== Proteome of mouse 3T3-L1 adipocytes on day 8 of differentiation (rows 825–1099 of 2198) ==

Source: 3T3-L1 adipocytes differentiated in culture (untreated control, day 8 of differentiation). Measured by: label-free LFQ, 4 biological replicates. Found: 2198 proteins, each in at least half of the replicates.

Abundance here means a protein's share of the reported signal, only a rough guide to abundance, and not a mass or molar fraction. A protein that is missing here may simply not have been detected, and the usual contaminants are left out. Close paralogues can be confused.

rank	symbol	protein name	abundance (%)	found in
825	Gsr	Glutathione reductase, mitochondrial	0.022	4/4
826	Aldh1l2	Mitochondrial 10-formyltetrahydrofolate dehydrogenase	0.022	4/4
827	Fbln2	Fibulin-2	0.022	4/4
828	Stx12	Syntaxin-12	0.022	4/4
829	Plod1	Procollagen-lysine,2-oxoglutarate 5-dioxygenase 1	0.022	4/4
830	Prkaca/Prkacb	cAMP-dependent protein kinase catalytic subunit alpha	0.022	4/4
831	Timm9	Mitochondrial import inner membrane translocase subunit Tim9	0.022	4/4
832	Snrpd1	Small nuclear ribonucleoprotein Sm D1	0.022	4/4
833	Aacs	Acetoacetyl-CoA synthetase	0.022	4/4
834	Csrp1	Cysteine and glycine-rich protein 1	0.022	4/4
835	Rab10	Ras-related protein Rab-10	0.022	4/4
836	Ubqln2	Ubiquilin-2	0.022	4/4
837	M6pr	Cation-dependent mannose-6-phosphate receptor	0.022	4/4
838	Atp6v0d1	V-type proton ATPase subunit d 1	0.022	4/4
839	Myh10	Myosin-10	0.022	4/4
840	Idi1	Isopentenyl-diphosphate Delta-isomerase 1	0.022	4/4
841	Elob	Elongin-B	0.022	4/4
842	Ecpas	Proteasome adapter and scaffold protein ECM29	0.022	3/4
843	Ndufv2	NADH dehydrogenase [ubiquinone] flavoprotein 2, mitochondrial	0.021	4/4
844	Igf2r	Cation-independent mannose-6-phosphate receptor	0.021	4/4
845	Ddb1	DNA damage-binding protein 1	0.021	4/4
846	Cnbp	CCHC-type zinc finger nucleic acid binding protein	0.021	4/4
847	Hp1bp3	Heterochromatin protein 1-binding protein 3	0.021	4/4
848	Gys1	Glycogen [starch] synthase, muscle	0.021	4/4
849	Psmc3	26S proteasome regulatory subunit 6A	0.021	4/4
850	Ipo9	Importin-9	0.021	4/4
851	Iqgap1	Ras GTPase-activating-like protein IQGAP1	0.021	4/4
852	Eif3e	Eukaryotic translation initiation factor 3 subunit E	0.021	4/4
853	Cope	Coatomer subunit epsilon	0.021	4/4
854	Eif3f	Eukaryotic translation initiation factor 3 subunit F	0.021	4/4
855	Pdxk	Pyridoxal kinase	0.021	4/4
856	Ndufs2	NADH dehydrogenase [ubiquinone] iron-sulfur protein 2, mitochondrial	0.021	4/4
857	Apool	MICOS complex subunit Mic27	0.021	4/4
858	S100a13	Protein S100-A13	0.021	4/4
859	Hprt1	Hypoxanthine-guanine phosphoribosyltransferase	0.021	4/4
860	Dctn2	Dynactin subunit 2	0.021	4/4
861	Eloc	Elongin-C	0.021	4/4
862	Dpp3	Dipeptidyl peptidase 3	0.021	4/4
863	Twf1	Twinfilin-1	0.021	4/4
864	Septin9	Septin-9	0.021	4/4
865	Cttn	Src substrate cortactin	0.021	4/4
866	Pls3	Plastin-3	0.021	4/4
867	Glrx3	Glutaredoxin-3	0.021	4/4
868	Dhrs7	Dehydrogenase/reductase SDR family member 7	0.021	4/4
869	P4ha2	Prolyl 4-hydroxylase subunit alpha-2	0.021	4/4
870	Myadm	Myeloid-associated differentiation marker	0.021	4/4
871	Mrc2	C-type mannose receptor 2	0.021	4/4
872	Mapk1	Mitogen-activated protein kinase 1	0.021	4/4
873	Nop58	Nucleolar protein 58	0.02	4/4
874	Ssr1	Translocon-associated protein subunit alpha	0.02	4/4
875	Tor1aip1	Torsin-1A-interacting protein 1	0.02	4/4
876	Nap1l1	Nucleosome assembly protein 1-like 1	0.02	4/4
877	Dnm1	Dynamin-1	0.02	4/4
878	Capza1	F-actin-capping protein subunit alpha-1	0.02	4/4
879	Pafah1b1	Platelet-activating factor acetylhydrolase IB subunit beta	0.02	4/4
880	Ap2a2	AP-2 complex subunit alpha-2	0.02	4/4
881	Vamp8	Vesicle-associated membrane protein 8	0.02	4/4
882	Ddx17	Probable ATP-dependent RNA helicase DDX17	0.02	4/4
883	Sdhc	Succinate dehydrogenase cytochrome b560 subunit, mitochondrial	0.02	4/4
884	Flnc	Filamin-C	0.02	4/4
885	Ruvbl1	RuvB-like 1	0.02	4/4
886	Uqcrh	Cytochrome b-c1 complex subunit 6, mitochondrial	0.02	4/4
887	Manf	Mesencephalic astrocyte-derived neurotrophic factor	0.02	4/4
888	Khdrbs1	KH domain-containing, RNA-binding, signal transduction-associated protein 1	0.02	4/4
889	Ilf2	Interleukin enhancer-binding factor 2	0.02	4/4
890	Sec31a	Protein transport protein Sec31A	0.02	4/4
891	Gyg1	Glycogenin-1	0.02	4/4
892	Npepps	Puromycin-sensitive aminopeptidase	0.02	4/4
893	Anpep	Aminopeptidase N	0.02	4/4
894	Ube2m	NEDD8-conjugating enzyme Ubc12	0.02	4/4
895	Opa1	Dynamin-like GTPase OPA1, mitochondrial	0.02	4/4
896	Septin8	Septin-8	0.02	4/4
897	Eif3a	Eukaryotic translation initiation factor 3 subunit A	0.02	4/4
898	Abce1	ATP-binding cassette sub-family E member 1	0.02	4/4
899	Rps24	Small ribosomal subunit protein eS24	0.02	4/4
900	Alyref/Alyref2	THO complex subunit 4	0.02	4/4
901	Plod3	Multifunctional procollagen lysine hydroxylase and glycosyltransferase LH3	0.02	4/4
902	Ptpa	Serine/threonine-protein phosphatase 2A activator	0.02	4/4
903	Erp44	Endoplasmic reticulum resident protein 44	0.02	4/4
904	Aimp1	Aminoacyl tRNA synthase complex-interacting multifunctional protein 1	0.02	4/4
905	Iars2	Isoleucine--tRNA ligase, mitochondrial	0.02	4/4
906	Pycr3	Pyrroline-5-carboxylate reductase 3	0.02	4/4
907	Ndufa6	NADH dehydrogenase [ubiquinone] 1 alpha subcomplex subunit 6	0.02	4/4
908	Spr	Sepiapterin reductase	0.02	4/4
909	Vars1	Valine--tRNA ligase	0.02	4/4
910	Psme1	Proteasome activator complex subunit 1	0.02	4/4
911	Tmed5	Transmembrane emp24 domain-containing protein 5	0.02	4/4
912	Ufm1	Ubiquitin-fold modifier 1	0.019	4/4
913	Pus7	Pseudouridylate synthase 7 homolog	0.019	4/4
914	Gpat3	Glycerol-3-phosphate acyltransferase 3	0.019	4/4
915	Adk	Adenosine kinase	0.019	4/4
916	Anxa7	Annexin A7	0.019	4/4
917	Hspg2	Basement membrane-specific heparan sulfate proteoglycan core protein	0.019	4/4
918	Cryz	Quinone oxidoreductase	0.019	4/4
919	Acot13	Acyl-coenzyme A thioesterase 13	0.019	4/4
920	Lrp1	Prolow-density lipoprotein receptor-related protein 1	0.019	4/4
921	Psmc4	26S proteasome regulatory subunit 6B	0.019	4/4
922	Zyx	Zyxin	0.019	4/4
923	Bzw1	eIF5-mimic protein 2	0.019	4/4
924	Pccb	Propionyl-CoA carboxylase beta chain, mitochondrial	0.019	4/4
925	Capn1	Calpain-1 catalytic subunit	0.019	4/4
926	Myof	Myoferlin	0.019	4/4
927	Skp1	S-phase kinase-associated protein 1	0.019	4/4
928	Rtcb	RNA-splicing ligase RtcB homolog	0.019	4/4
929	Tmlhe	Trimethyllysine dioxygenase, mitochondrial	0.019	4/4
930	Copb2	Coatomer subunit beta'	0.019	4/4
931	Gsta4	Glutathione S-transferase A4	0.019	4/4
932	Lypla1	Acyl-protein thioesterase 1	0.019	4/4
933	Fam136a	Protein FAM136A	0.019	4/4
934	Znf326	DBIRD complex subunit ZNF326	0.019	4/4
935	Maoa	Amine oxidase [flavin-containing] A	0.019	4/4
936	Matr3	Matrin-3	0.019	4/4
937	Eif3k	Eukaryotic translation initiation factor 3 subunit K	0.019	4/4
938	Psmc5	26S proteasome regulatory subunit 8	0.019	4/4
939	Gnas	Guanine nucleotide-binding protein G(s) subunit alpha isoforms XLas	0.019	4/4
940	Ctsl	Procathepsin L	0.019	4/4
941	Cmbl	Carboxymethylenebutenolidase homolog	0.018	4/4
942	Clta	Clathrin light chain A	0.018	4/4
943	Nit2	Omega-amidase NIT2	0.018	4/4
944	Arhgap1	Rho GTPase-activating protein 1	0.018	4/4
945	Bax	Apoptosis regulator BAX	0.018	4/4
946	Sec61b	Protein transport protein Sec61 subunit beta	0.018	4/4
947	Otub1	Ubiquitin thioesterase OTUB1	0.018	4/4
948	Atxn10	Ataxin-10	0.018	4/4
949	Hyou1	Hypoxia up-regulated protein 1	0.018	4/4
950	Rps27l	Small ribosomal subunit protein eS27-like	0.018	4/4
951	Clca3a1	Calcium-activated chloride channel regulator 3A-1	0.018	4/4
952	Ddx1	ATP-dependent RNA helicase DDX1	0.018	4/4
953	Rab5a	Ras-related protein Rab-5A	0.018	4/4
954	S100a11	Protein S100-A11	0.018	4/4
955	Dbt	Lipoamide acyltransferase component of branched-chain alpha-keto acid dehydrogenase complex, mitochondrial	0.018	4/4
956	Adh7	All-trans-retinol dehydrogenase [NAD(+)] ADH7	0.018	4/4
957	Igf2bp3	Insulin-like growth factor 2 mRNA-binding protein 3	0.018	4/4
958	Aldh7a1	Alpha-aminoadipic semialdehyde dehydrogenase	0.018	4/4
959	Chtop	Chromatin target of PRMT1 protein	0.018	4/4
960	Nipsnap2	Protein NipSnap homolog 2	0.018	4/4
961	Strap	Serine-threonine kinase receptor-associated protein	0.018	4/4
962	Tmed7	Transmembrane emp24 domain-containing protein 7	0.018	4/4
963	Prpf19	Pre-mRNA-processing factor 19	0.018	4/4
964	Ndufs6	NADH dehydrogenase [ubiquinone] iron-sulfur protein 6, mitochondrial	0.018	4/4
965	Eci2	Enoyl-CoA delta isomerase 2	0.018	4/4
966	Lsm3	U6 snRNA-associated Sm-like protein LSm3	0.018	4/4
967	Nudc	Nuclear migration protein nudC	0.018	4/4
968	Abcd3	ATP-binding cassette sub-family D member 3	0.018	4/4
969	Flot2	Flotillin-2	0.018	4/4
970	Eif4e	Eukaryotic translation initiation factor 4E	0.018	4/4
971	Ctps2	CTP synthase 2	0.018	4/4
972	Lgals3bp	Galectin-3-binding protein	0.018	4/4
973	Epb41l2	Band 4.1-like protein 2	0.018	4/4
974	Prep	Prolyl endopeptidase	0.018	4/4
975	Lamtor2	Ragulator complex protein LAMTOR2	0.018	4/4
976	Eif5	Eukaryotic translation initiation factor 5	0.018	4/4
977	Lima1	LIM domain and actin-binding protein 1	0.018	4/4
978	Hmox1	Heme oxygenase 1	0.018	4/4
979	Pdap1	28 kDa heat- and acid-stable phosphoprotein	0.018	4/4
980	Blvra	Biliverdin reductase A	0.018	4/4
981	Mapk3	Mitogen-activated protein kinase 3	0.018	4/4
982	Dynll2	Dynein light chain 2, cytoplasmic	0.018	4/4
983	Rpl37a	Large ribosomal subunit protein eL43	0.018	4/4
984	Tspan6	Tetraspanin-6	0.018	4/4
985	Gcsh	Glycine cleavage system H protein, mitochondrial	0.018	4/4
986	Itgb1	Integrin beta-1	0.018	4/4
987	Arcn1	Coatomer subunit delta	0.018	4/4
988	Mthfd1	C-1-tetrahydrofolate synthase, cytoplasmic	0.018	4/4
989	Tmem256	Transmembrane protein 256	0.018	4/4
990	Eif4a3	Eukaryotic initiation factor 4A-III	0.018	4/4
991	Cltb	Clathrin light chain B	0.018	4/4
992	Vps26a	Vacuolar protein sorting-associated protein 26A	0.018	4/4
993	Bid	BH3-interacting domain death agonist	0.018	4/4
994	Ebp	3-beta-hydroxysteroid-Delta(8),Delta(7)-isomerase	0.018	4/4
995	Arpp19/Ensa	cAMP-regulated phosphoprotein 19	0.018	4/4
996	Mydgf	Myeloid-derived growth factor	0.018	4/4
997	Slc16a1	Monocarboxylate transporter 1	0.018	4/4
998	Impdh2	Inosine-5'-monophosphate dehydrogenase 2	0.018	4/4
999	Cops4	COP9 signalosome complex subunit 4	0.018	4/4
1000	Apoo	MICOS complex subunit Mic26	0.018	4/4
1001	Eif3j2	Eukaryotic translation initiation factor 3 subunit J-B	0.018	4/4
1002	Srm	Spermidine synthase	0.018	4/4
1003	Ptges2	Prostaglandin E synthase 2	0.017	4/4
1004	Galk1	Galactokinase	0.017	4/4
1005	Napa	Alpha-soluble NSF attachment protein	0.017	4/4
1006	Srsf3	Serine/arginine-rich splicing factor 3	0.017	4/4
1007	Ppif	Peptidyl-prolyl cis-trans isomerase F, mitochondrial	0.017	4/4
1008	Dnah7b	Dynein axonemal heavy chain 7	0.017	4/4
1009	Abhd14b	Putative protein-lysine deacylase ABHD14B	0.017	4/4
1010	Ncstn	Nicastrin	0.017	4/4
1011	Sec23a	Protein transport protein Sec23A	0.017	4/4
1012	Tnks1bp1	182 kDa tankyrase-1-binding protein	0.017	4/4
1013	Ndufb4	NADH dehydrogenase [ubiquinone] 1 beta subcomplex subunit 4	0.017	4/4
1014	Stat3	Signal transducer and activator of transcription 3	0.017	4/4
1015	Col4a2	Collagen alpha-2(IV) chain	0.017	4/4
1016	Hnrnpul2	Heterogeneous nuclear ribonucleoprotein U-like protein 2	0.017	4/4
1017	Fkbp8	Peptidyl-prolyl cis-trans isomerase FKBP8	0.017	4/4
1018	Hk1	Hexokinase-1	0.017	4/4
1019	Pcca	Propionyl-CoA carboxylase alpha chain, mitochondrial	0.017	4/4
1020	Eif3b	Eukaryotic translation initiation factor 3 subunit B	0.017	4/4
1021	Eif6	Eukaryotic translation initiation factor 6	0.017	4/4
1022	Rbm3	RNA-binding protein 3	0.017	4/4
1023	Nop56	Nucleolar protein 56	0.017	4/4
1024	Sfxn3	Sideroflexin-3	0.017	4/4
1025	Psmd7	26S proteasome non-ATPase regulatory subunit 7	0.017	4/4
1026	U2af2	Splicing factor U2AF 65 kDa subunit	0.017	4/4
1027	Iars1	Isoleucine--tRNA ligase, cytoplasmic	0.017	4/4
1028	Hist2h2aa1/H2ac20	Histone H2A type 2-A	0.017	4/4
1029	Nagk	N-acetyl-D-glucosamine kinase	0.017	4/4
1030	Emc2	ER membrane protein complex subunit 2	0.017	4/4
1031	Nfu1	NFU1 iron-sulfur cluster scaffold homolog, mitochondrial	0.017	4/4
1032	Glod4	Glyoxalase domain-containing protein 4	0.017	4/4
1033	RTRAF	RNA transcription, translation and transport factor protein	0.017	4/4
1034	Prkar1a	cAMP-dependent protein kinase type I-alpha regulatory subunit	0.017	4/4
1035	Glrx	Glutaredoxin-1	0.016	4/4
1036	Ndufs8	NADH dehydrogenase [ubiquinone] iron-sulfur protein 8, mitochondrial	0.016	4/4
1037	Mbnl1/Mbnl2	Muscleblind-like protein 1	0.016	4/4
1038	Mtx2	Metaxin-2	0.016	4/4
1039	Dpysl3	Dihydropyrimidinase-related protein 3	0.016	4/4
1040	Ndufb9	NADH dehydrogenase [ubiquinone] 1 beta subcomplex subunit 9	0.016	4/4
1041	Gnao1	Guanine nucleotide-binding protein G(o) subunit alpha	0.016	4/4
1042	Dhrs7b	Dehydrogenase/reductase SDR family member 7B	0.016	4/4
1043	Cdc37	Hsp90 co-chaperone Cdc37	0.016	4/4
1044	Nap1l4	Nucleosome assembly protein 1-like 4	0.016	4/4
1045	Cyb5r1	NADH-cytochrome b5 reductase 1	0.016	4/4
1046	Gfpt1	Glutamine--fructose-6-phosphate aminotransferase [isomerizing] 1	0.016	4/4
1047	G3bp1	Ras GTPase-activating protein-binding protein 1	0.016	4/4
1048	Acaca	Acetyl-CoA carboxylase 1	0.016	4/4
1049	Lamtor3	Ragulator complex protein LAMTOR3	0.016	4/4
1050	Pitrm1	Presequence protease, mitochondrial	0.016	4/4
1051	Sqor	Sulfide:quinone oxidoreductase, mitochondrial	0.016	4/4
1052	Farsa	Phenylalanine--tRNA ligase alpha subunit	0.016	4/4
1053	Gorasp2	Golgi reassembly-stacking protein 2	0.016	4/4
1054	Syap1	Synapse-associated protein 1	0.016	4/4
1055	Nnt	NAD(P) transhydrogenase, mitochondrial	0.016	4/4
1056	Rab18	Ras-related protein Rab-18	0.016	4/4
1057	Nln	Neurolysin, mitochondrial	0.016	4/4
1058	Pfdn2	Prefoldin subunit 2	0.016	4/4
1059	Rras2	Ras-related protein R-Ras2	0.016	4/4
1060	Gpc4	Glypican-4	0.016	4/4
1061	Adi1	Acireductone dioxygenase	0.016	4/4
1062	Fech	Ferrochelatase, mitochondrial	0.016	4/4
1063	Sarnp	SAP domain-containing ribonucleoprotein	0.016	4/4
1064	Magoh/Magohb	Protein mago nashi homolog	0.016	4/4
1065	Slc1a5	Neutral amino acid transporter B(0)	0.016	4/4
1066	Qki	KH domain-containing RNA-binding protein QKI	0.016	4/4
1067	Ppil1	Peptidyl-prolyl cis-trans isomerase-like 1	0.016	4/4
1068	Rbbp4	Histone-binding protein RBBP4	0.016	4/4
1069	Ndufb11	NADH dehydrogenase [ubiquinone] 1 beta subcomplex subunit 11, mitochondrial	0.015	4/4
1070	Cops7a	COP9 signalosome complex subunit 7a	0.015	4/4
1071	Dnaja3	DnaJ homolog subfamily A member 3, mitochondrial	0.015	4/4
1072	Esyt1	Extended synaptotagmin-1	0.015	4/4
1073	Gfus	GDP-L-fucose synthase	0.015	4/4
1074	Arf6	ADP-ribosylation factor 6	0.015	4/4
1075	Ndufa12	NADH dehydrogenase [ubiquinone] 1 alpha subcomplex subunit 12	0.015	4/4
1076	Atad3a	ATPase family AAA domain-containing protein 3A	0.015	4/4
1077	Col4a1	Collagen alpha-1(IV) chain	0.015	4/4
1078	Dnm1l	Dynamin-1-like protein	0.015	4/4
1079	Ruvbl2	RuvB-like 2	0.015	4/4
1080	Stoml2	Stomatin-like protein 2, mitochondrial	0.015	4/4
1081	Btf3l4	Transcription factor BTF3 homolog 4	0.015	4/4
1082	Nsfl1c	NSFL1 cofactor p47	0.015	4/4
1083	Eif2s2	Eukaryotic translation initiation factor 2 subunit 2	0.015	4/4
1084	Kdsr	3-ketodihydrosphingosine reductase	0.015	4/4
1085	Cbr4	3-oxoacyl-[acyl-carrier-protein] reductase	0.015	4/4
1086	Ddx6	Probable ATP-dependent RNA helicase DDX6	0.015	4/4
1087	Ppp1cb	Serine/threonine-protein phosphatase PP1-beta catalytic subunit	0.015	4/4
1088	Comtd1	Catechol O-methyltransferase domain-containing protein 1	0.015	4/4
1089	Ppp1r14b	Protein phosphatase 1 regulatory subunit 14B	0.015	4/4
1090	Txndc12	Thioredoxin domain-containing protein 12	0.015	4/4
1091	Rbm8a	RNA-binding protein 8A	0.015	4/4
1092	Nsdhl	Sterol-4-alpha-carboxylate 3-dehydrogenase, decarboxylating	0.015	4/4
1093	Pmm2	Phosphomannomutase 2	0.015	4/4
1094	Nans	N-acetylneuraminate-9-phosphate synthase	0.015	4/4
1095	Snx3	Sorting nexin-3	0.015	4/4
1096	Ykt6	Synaptobrevin homolog YKT6	0.015	4/4
1097	Gba1	Lysosomal acid glucosylceramidase	0.015	4/4
1098	Hmgb2	High mobility group protein B2	0.015	4/4
1099	Uchl3/Uchl4	Ubiquitin carboxyl-terminal hydrolase isozyme L3	0.015	4/4